== sme1, Small nuclear ribonucleoprotein E, Schizosaccharomyces pombe [Q9USZ3] ==

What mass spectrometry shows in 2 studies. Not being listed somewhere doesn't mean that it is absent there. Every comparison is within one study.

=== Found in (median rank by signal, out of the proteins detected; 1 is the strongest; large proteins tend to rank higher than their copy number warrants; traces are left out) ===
* cultured cells: #1100 of 2400 (1 study)

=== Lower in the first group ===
* fission yeast p41-nmt1:slp1 cells grown in EMM; thiamine (6 h, slp1 repression) vs 0 h: 1.5-fold (n=4)

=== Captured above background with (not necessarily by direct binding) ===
* Protein A pull-downs from Schizosaccharomyces pombe cells; Bin3-Protein A pull-down vs untagged control pull-down: quantified only in Bin3 bait (n=2)